Title: TG 18:2_22:5_18:2

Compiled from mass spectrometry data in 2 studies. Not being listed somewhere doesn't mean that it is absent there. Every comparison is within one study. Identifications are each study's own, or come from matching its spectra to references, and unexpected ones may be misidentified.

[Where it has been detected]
- blood plasma (Homo sapiens) [1 study]
- lung (Mus musculus) [1 study]
- lung (Mus musculus with Mycobacterium tuberculosis) [1 study]

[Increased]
- blood plasma of adult human donors; diabetic kidney disease vs healthy control: 1.5× (n=15)

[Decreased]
- lung of adult female BALB/c mice; 12 weeks after Mycobacterium tuberculosis infection vs uninfected: 1.6× (n=5)